**N-Lactoyl-phenylalanine**

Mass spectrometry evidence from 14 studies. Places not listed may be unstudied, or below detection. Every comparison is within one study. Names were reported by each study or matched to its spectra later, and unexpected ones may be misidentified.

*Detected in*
  cultured cells (Bacteroides fragilis): 1 study
  cultured cells (Bacteroides thetaiotaomicron): 1 study
  MDA-MB-231 cells (Homo sapiens): 1 study
  PLC cells (Homo sapiens): 1 study
  cord blood serum (Homo sapiens): 1 study
  colon (Homo sapiens): 1 study
  feces (Homo sapiens): 1 study
  pyloric caeca (Kyphosus cinerascens): 1 study
  liver (Macaca fascicularis): 1 study
  blood serum (Macaca fascicularis): 1 study
  hepatic portal vein serum (Macaca fascicularis): 1 study
  silage (Medicago sativa): 1 study
  bone marrow-derived macrophages (Mus musculus): 1 study
  brown adipocytes (Mus musculus): 1 study
  vinegar (microbial community): 1 study

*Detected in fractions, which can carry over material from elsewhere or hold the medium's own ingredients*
  cultured cells, culture medium (Staphylococcus aureus): 2 studies
  cultured cells, culture medium (Cutibacterium acnes with Staphylococcus aureus): 1 study
  cultured cells, culture medium (Cutibacterium acnes): 1 study

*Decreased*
  colorectal adenoma vs healthy controls — human feces — 3.2x (n=30)
  colorectal cancer vs healthy controls — human feces — 2.9x (n=30)